== TG O-16:1_14:0_16:0 ==

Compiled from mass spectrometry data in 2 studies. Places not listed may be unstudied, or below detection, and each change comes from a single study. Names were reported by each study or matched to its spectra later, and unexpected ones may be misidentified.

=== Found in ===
bone (Homo sapiens) [1 study]
mPDAC1 cells (Mus musculus) [1 study]
pancreatic cancer cells (Mus musculus) [1 study]

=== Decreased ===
lipid-depleted vs lipid-replete serum, in TIFM [KrasG12D; Trp53-null mouse pancreatic ductal adenocarcinoma cells (mPDAC1) cultured in TIFM]: 3.5× (n=3)
lipid-depleted vs lipid-replete serum, in TIFM + arginine [KrasG12D; Trp53-null mouse pancreatic ductal adenocarcinoma cells (mPDAC1) cultured in TIFM supplemented with 1.149 mM arginine]: 2.3× (n=3)